== TatD-related deoxyribonuclease (Amuc_0988), Akkermansia muciniphila [B2UQT2] ==

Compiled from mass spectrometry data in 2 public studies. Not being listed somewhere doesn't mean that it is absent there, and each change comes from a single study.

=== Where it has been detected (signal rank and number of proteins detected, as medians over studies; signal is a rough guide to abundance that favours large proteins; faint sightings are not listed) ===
* feces (Mus musculus with Bacteroides caecimuris with Akkermansia muciniphila) [#2400 of 3900 (1 study)]

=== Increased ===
* added Akkermansia muciniphila vs Bacteroides caecimuris alone, in control mice, in feces of gnotobiotic mice colonized with Bacteroides caecimuris: quantified only in wild type, +Akkermansia (n=6)
* added Akkermansia muciniphila vs Bacteroides caecimuris alone, in Hsp60-deleted mice, in feces of gnotobiotic mice colonized with Bacteroides caecimuris: quantified only in Hsp60 deletion, +Akkermansia (n=6)

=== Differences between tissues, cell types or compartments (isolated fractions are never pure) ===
* extracellular vesicles vs EV-free supernatant, in secreted fractions of Akkermansia muciniphila culture medium: 52x lower (n=3)